== si:ch73-167i17.6 – Regulator of G-protein signaling 9-binding protein, Danio rerio ==

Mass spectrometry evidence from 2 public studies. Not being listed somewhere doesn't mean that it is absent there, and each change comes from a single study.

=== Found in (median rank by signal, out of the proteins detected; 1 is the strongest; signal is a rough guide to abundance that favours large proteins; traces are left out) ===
- eye; rank 720 of 2700 (1 study)
- larva; rank 2400 of 6000 (1 study)

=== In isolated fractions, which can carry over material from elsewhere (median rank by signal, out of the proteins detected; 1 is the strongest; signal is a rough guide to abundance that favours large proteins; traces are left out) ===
- retina photoreceptors, outer segments; rank 140 of 1000 (1 study)

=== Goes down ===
- whole eyes of adult zebrafish; bbs1 knockout vs wild type: 14x (n=4)